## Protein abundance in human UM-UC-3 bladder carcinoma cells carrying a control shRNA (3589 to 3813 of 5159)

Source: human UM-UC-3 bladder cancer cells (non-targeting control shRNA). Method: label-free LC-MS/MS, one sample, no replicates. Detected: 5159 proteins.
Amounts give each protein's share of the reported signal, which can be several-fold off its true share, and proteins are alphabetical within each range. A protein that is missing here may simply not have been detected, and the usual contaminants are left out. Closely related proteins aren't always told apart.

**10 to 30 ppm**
ACBD5 Acyl-CoA-binding domain-containing protein 5 [Q5T8D3]
ACOT8 Acyl-coenzyme A thioesterase 8 [O14734]
ACP2 Lysosomal acid phosphatase [P11117]
ACTN3 Alpha-actinin-3 [Q08043]
AKT1 RAC-alpha serine/threonine-protein kinase [P31749]
ARHGDIB Rho GDP-dissociation inhibitor 2 [P52566]
ARHGEF18 Rho guanine nucleotide exchange factor 18 [Q6ZSZ5]
ARK2N Protein ARK2N [Q96B23]
ARMCX3 Armadillo repeat-containing X-linked protein 3 [Q9UH62]
ASAH1 Acid ceramidase [Q13510]
ATG5 Autophagy protein 5 [Q9H1Y0]
ATP13A3 Polyamine-transporting ATPase 13A3 [Q9H7F0]
ATPAF2 ATP synthase mitochondrial F1 complex assembly factor 2 [Q8N5M1]
ATXN3 Ataxin-3 [P54252]
BAG1 BAG family molecular chaperone regulator 1 [Q99933]
BAIAP2L1 BAR/IMD domain-containing adapter protein 2-like 1 [Q9UHR4]
BCL2L13 Bcl-2-like protein 13 [Q9BXK5]
BIRC5 Baculoviral IAP repeat-containing protein 5 [O15392]
BMI1 Polycomb complex protein BMI-1 [P35226]
BNIP2 BCL2/adenovirus E1B 19 kDa protein-interacting protein 2 [Q12982]
BRD8 Bromodomain-containing protein 8 [Q9H0E9]
BROX BRO1 domain-containing protein BROX [Q5VW32]
CAPN5 Calpain-5 [O15484]
CD70 CD70 antigen [P32970]
CDK16 Cyclin-dependent kinase 16 [Q00536]
CEP97 Centrosomal protein of 97 kDa [Q8IW35]
CFDP1 Craniofacial development protein 1 [Q9UEE9]
CLGN Calmegin [O14967]
COG7 Conserved oligomeric Golgi complex subunit 7 [P83436]
COMMD4 COMM domain-containing protein 4 [Q9H0A8]
CPNE8 Copine-8 [Q86YQ8]
CRYZL1 Quinone oxidoreductase-like protein 1 [O95825]
DHX34 Probable ATP-dependent RNA helicase DHX34 [Q14147]
DHX35 Probable ATP-dependent RNA helicase DHX35 [Q9H5Z1]
DIS3L DIS3-like exonuclease 1 [Q8TF46]
DPY19L1 Protein C-mannosyl-transferase DPY19L1 [Q2PZI1]
DPYD Dihydropyrimidine dehydrogenase [NADP(+)] [Q12882]
DPYSL5 Dihydropyrimidinase-related protein 5 [Q9BPU6]
ELMOD2 ELMO domain-containing protein 2 [Q8IZ81]
ELP5 Elongator complex protein 5 [Q8TE02]
EP400 E1A-binding protein p400 [Q96L91]
ERCC3 General transcription and DNA repair factor IIH helicase/translocase subunit XPB [P19447]
EXOG Nuclease EXOG, mitochondrial [Q9Y2C4]
FADD FAS-associated death domain protein [Q13158]
FBXO7 F-box only protein 7 [Q9Y3I1]
FEM1B Protein fem-1 homolog B [Q9UK73]
FKBP8 Peptidyl-prolyl cis-trans isomerase FKBP8 [Q14318]
FUNDC2 FUN14 domain-containing protein 2 [Q9BWH2]
FXN Frataxin, mitochondrial [Q16595]
GATAD2B Transcriptional repressor p66-beta [Q8WXI9]
GINS2 DNA replication complex GINS protein PSF2 [Q9Y248]
GLRX5 Glutaredoxin-related protein 5, mitochondrial [Q86SX6]
GORASP2 Golgi reassembly-stacking protein 2 [Q9H8Y8]
GPAA1 GPI-anchor transamidase component GPAA1 [O43292]
GRPEL2 GrpE protein homolog 2, mitochondrial [Q8TAA5]
GTF2H2 General transcription factor IIH subunit 2 [Q13888]
GTF2H4 General transcription factor IIH subunit 4 [Q92759]
H1-2 Histone H1.2 [P16403]
HAUS5 HAUS augmin-like complex subunit 5 [O94927]
HERC1 Probable E3 ubiquitin-protein ligase HERC1 [Q15751]
HLA-B HLA class I histocompatibility antigen, B alpha chain [P01889]
INTS5 Integrator complex subunit 5 [Q6P9B9]
INTS6 Integrator complex subunit 6 [Q9UL03]
ISY1 Pre-mRNA-splicing factor ISY1 homolog [Q9ULR0]
JMJD6 Bifunctional arginine demethylase and lysyl-hydroxylase JMJD6 [Q6NYC1]
KAT2A Histone acetyltransferase KAT2A [Q92830]
KDM3A Lysine-specific demethylase 3A [Q9Y4C1]
KIF13B Kinesin-like protein KIF13B [Q9NQT8]
KIF22 Kinesin-like protein KIF22 [Q14807]
LIPA Lysosomal acid lipase/cholesteryl ester hydrolase [P38571]
LRRC41 Leucine-rich repeat-containing protein 41 [Q15345]
LSM1 U6 snRNA-associated Sm-like protein LSm1 [O15116]
MARCHF5 E3 ubiquitin-protein ligase MARCHF5 [Q9NX47]
MASTL Serine/threonine-protein kinase greatwall [Q96GX5]
MAZ Myc-associated zinc finger protein [P56270]
MCU Calcium uniporter protein, mitochondrial [Q8NE86]
METTL2B tRNA N(3)-cytidine methyltransferase METTL2B [Q6P1Q9]
MGME1 Mitochondrial genome maintenance exonuclease 1 [Q9BQP7]
MIS18BP1 Mis18-binding protein 1 [Q6P0N0]
MPHOSPH6 M-phase phosphoprotein 6 [Q99547]
MRPL27 Large ribosomal subunit protein bL27m [Q9P0M9]
MRPL34 Large ribosomal subunit protein bL34m [Q9BQ48]
MRPS14 Small ribosomal subunit protein uS14m [O60783]
MYL6B Myosin light chain 6B [P14649]
NAA35 N-alpha-acetyltransferase 35, NatC auxiliary subunit [Q5VZE5]
NBAS NBAS subunit of NRZ tethering complex [A2RRP1]
NUP210 Nuclear pore membrane glycoprotein 210 [Q8TEM1]
OPTN Optineurin [Q96CV9]
OSBP2 Oxysterol-binding protein 2 [Q969R2]
PARL Presenilin-associated rhomboid-like protein, mitochondrial [Q9H300]
PAXX Protein PAXX [Q9BUH6]
PCIF1 mRNA (2'-O-methyladenosine-N(6)-)-methyltransferase [Q9H4Z3]
PHF23 PHD finger protein 23 [Q9BUL5]
PHKA2 Phosphorylase b kinase regulatory subunit alpha, liver isoform [P46019]
PIAS1 E3 SUMO-protein ligase PIAS1 [O75925]
PKN1 Serine/threonine-protein kinase N1 [Q16512]
PLBD2 Putative phospholipase B-like 2 [Q8NHP8]
POGLUT2 Protein O-glucosyltransferase 2 [Q6UW63]
POLE2 DNA polymerase epsilon subunit 2 [P56282]
POLR2D DNA-directed RNA polymerase II subunit RPB4 [O15514]
POLR3G DNA-directed RNA polymerase III subunit RPC7 [O15318]
POMK Protein O-mannose kinase [Q9H5K3]
PPP1R11 E3 ubiquitin-protein ligase PPP1R11 [O60927]
PPP1R2 Protein phosphatase inhibitor 2 [P41236]
PXK PX domain-containing protein kinase-like protein [Q7Z7A4]
RAB9A Ras-related protein Rab-9A [P51151]
RABEPK Rab9 effector protein with kelch motifs [Q7Z6M1]
RABGAP1 Rab GTPase-activating protein 1 [Q9Y3P9]
RAD1 Cell cycle checkpoint protein RAD1 [O60671]
RAP1A Ras-related protein Rap-1A [P62834]
RAP2B Ras-related protein Rap-2b [P61225]
RGS20 Regulator of G-protein signaling 20 [O76081]
RNF7 RING-box protein 2 [Q9UBF6]
RPP25L Ribonuclease P protein subunit p25-like protein [Q8N5L8]
RPRD1A Regulation of nuclear pre-mRNA domain-containing protein 1A [Q96P16]
RUFY3 Protein RUFY3 [Q7L099]
SAMD4B Protein Smaug homolog 2 [Q5PRF9]
SCYL2 SCY1-like protein 2 [Q6P3W7]
SEC11A Signal peptidase complex catalytic subunit SEC11A [P67812]
SEPTIN6 Septin-6 [Q14141]
SFXN4 Sideroflexin-4 [Q6P4A7]
SLC12A4 Solute carrier family 12 member 4 [Q9UP95]
SMAD3 Mothers against decapentaplegic homolog 3 [P84022]
SMARCAD1 SWI/SNF-related matrix-associated actin-dependent regulator of chromatin subfamily A containing DEAD/H box 1 [Q9H4L7]
SNTB2 Beta-2-syntrophin [Q13425]
SPEN Msx2-interacting protein [Q96T58]
SPRYD7 SPRY domain-containing protein 7 [Q5W111]
SPTLC2 Serine palmitoyltransferase 2 [O15270]
SRFBP1 Serum response factor-binding protein 1 [Q8NEF9]
SRGAP1 SLIT-ROBO Rho GTPase-activating protein 1 [Q7Z6B7]
SRP19 Signal recognition particle 19 kDa protein [P09132]
STAM Signal transducing adapter molecule 1 [Q92783]
STAU2 Double-stranded RNA-binding protein Staufen homolog 2 [Q9NUL3]
STK4 Serine/threonine-protein kinase 4 [Q13043]
SYF2 Pre-mRNA-splicing factor SYF2 [O95926]
TAF2 Transcription initiation factor TFIID subunit 2 [Q6P1X5]
TAP2 Antigen peptide transporter 2 [Q03519]
TAPBP Tapasin [O15533]
TARS2 Threonine--tRNA ligase, mitochondrial [Q9BW92]
THAP12 52 kDa repressor of the inhibitor of the protein kinase [O43422]
TMUB2 Transmembrane and ubiquitin-like domain-containing protein 2 [Q71RG4]
TOM1L2 TOM1-like protein 2 [Q6ZVM7]
TOPBP1 DNA topoisomerase 2-binding protein 1 [Q92547]
TRIR Telomerase RNA component interacting RNase [Q9BQ61]
TTI1 TELO2-interacting protein 1 homolog [O43156]
TUBA8 Tubulin alpha-8 chain [Q9NY65]
TYW3 tRNA wybutosine-synthesizing protein 3 homolog [Q6IPR3]
UBFD1 Ubiquitin domain-containing protein UBFD1 [O14562]
UBR2 E3 ubiquitin-protein ligase UBR2 [Q8IWV8]
UBXN4 UBX domain-containing protein 4 [Q92575]
UNC119B Protein unc-119 homolog B [A6NIH7]
UQCC1 Ubiquinol-cytochrome c reductase complex assembly factor 1 [Q9NVA1]
UTP23 rRNA-processing protein UTP23 homolog [Q9BRU9]
VPS33A Vacuolar protein sorting-associated protein 33A [Q96AX1]
WDR48 WD repeat-containing protein 48 [Q8TAF3]
WIZ Protein Wiz [O95785]
XPO6 Exportin-6 [Q96QU8]
YIF1B Protein YIF1B [Q5BJH7]
ZNF106 Zinc finger protein 106 [Q9H2Y7]
ZNF609 Zinc finger protein 609 [O15014]
ZWINT Outer kinetochore KNL1 complex subunit ZWINT [O95229]

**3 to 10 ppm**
ACAA1 3-ketoacyl-CoA thiolase, peroxisomal [P09110]
ACY1 Aminoacylase-1 [Q03154]
ADGRV1 Adhesion G-protein coupled receptor V1 [Q8WXG9]
ARHGAP17 Rho GTPase-activating protein 17 [Q68EM7]
ARMH3 Armadillo-like helical domain-containing protein 3 [Q5T2E6]
ASAP1 Arf-GAP with SH3 domain, ANK repeat and PH domain-containing protein 1 [Q9ULH1]
ATF7 Cyclic AMP-dependent transcription factor ATF-7 [P17544]
ATP2B4 Plasma membrane calcium-transporting ATPase 4 [P23634]
CD68 Macrosialin [P34810]
CENPE Centromere-associated protein E [Q02224]
CENPM Centromere protein M [Q9NSP4]
CHTOP Chromatin target of PRMT1 protein [Q9Y3Y2]
CMC2 COX assembly mitochondrial protein 2 homolog [Q9NRP2]
COG3 Conserved oligomeric Golgi complex subunit 3 [Q96JB2]
CTDSPL2 CTD small phosphatase-like protein 2 [Q05D32]
DESI1 Desumoylating isopeptidase 1 [Q6ICB0]
DMAC2L ATP synthase subunit s, mitochondrial [Q99766]
EARS2 Nondiscriminating glutamyl-tRNA synthetase EARS2, mitochondrial [Q5JPH6]
EXOC6 Exocyst complex component 6 [Q8TAG9]
GCFC2 Intron Large complex component GCFC2 [P16383]
GPAT4 Glycerol-3-phosphate acyltransferase 4 [Q86UL3]
GPN1 GPN-loop GTPase 1 [Q9HCN4]
GTF2E1 General transcription factor IIE subunit 1 [P29083]
H3-3A Histone H3.3 [P84243]
HS1BP3 HCLS1-binding protein 3 [Q53T59]
IFI16 Gamma-interferon-inducible protein 16 [Q16666]
INTS11 Integrator complex subunit 11 [Q5TA45]
KDELR1 ER lumen protein-retaining receptor 1 [P24390]
L2HGDH L-2-hydroxyglutarate dehydrogenase, mitochondrial [Q9H9P8]
MAP3K20 Mitogen-activated protein kinase kinase kinase 20 [Q9NYL2]
ME3 NADP-dependent malic enzyme, mitochondrial [Q16798]
MICU2 Calcium uptake protein 2, mitochondrial [Q8IYU8]
MMUT Methylmalonyl-CoA mutase, mitochondrial [P22033]
MRPS21 Small ribosomal subunit protein bS21m [P82921]
MSI2 RNA-binding protein Musashi homolog 2 [Q96DH6]
MTG1 Mitochondrial ribosome-associated GTPase 1 [Q9BT17]
MTHFS 5-formyltetrahydrofolate cyclo-ligase [P49914]
NAB2 NGFI-A-binding protein 2 [Q15742]
NARS2 Asparaginyl-tRNA synthetase [Q96I59]
NOL12 Nucleolar protein 12 [Q9UGY1]
NPC1 NPC intracellular cholesterol transporter 1 [O15118]
PACSIN3 Protein kinase C and casein kinase substrate in neurons protein 3 [Q9UKS6]
PHACTR4 Phosphatase and actin regulator 4 [Q8IZ21]
PNKP Bifunctional polynucleotide phosphatase/kinase [Q96T60]
PRC1 Protein regulator of cytokinesis 1 [O43663]
PRMT7 Protein arginine N-methyltransferase 7 [Q9NVM4]
RAB11FIP5 Rab11 family-interacting protein 5 [Q9BXF6]
RAB6D Ras-related protein Rab-6D [Q53S08]
RABL3 Rab-like protein 3 [Q5HYI8]
RETREG3 Reticulophagy regulator 3 [Q86VR2]
RFT1 Man(5)GlcNAc(2)-PP-dolichol translocation protein RFT1 [Q96AA3]
RPL22L1 Ribosomal protein eL22-like [Q6P5R6]
RPUSD2 Pseudouridylate synthase RPUSD2 [Q8IZ73]
SAMD1 Sterile alpha motif domain-containing protein 1 [Q6SPF0]
SCO2 Protein SCO2 homolog, mitochondrial [O43819]
TOR1A Torsin-1A [O14656]
TRAPPC5 Trafficking protein particle complex subunit 5 [Q8IUR0]
URI1 Unconventional prefoldin RPB5 interactor 1 [O94763]
VWA8 von Willebrand factor A domain-containing protein 8 [A3KMH1]
XPO4 Exportin-4 [Q9C0E2]
YTHDF1 YTH domain-containing family protein 1 [Q9BYJ9]
ZC2HC1A Zinc finger C2HC domain-containing protein 1A [Q96GY0]
ZC3H4 Zinc finger CCCH domain-containing protein 4 [Q9UPT8]
ZNFX1 NFX1-type zinc finger-containing protein 1 [Q9P2E3]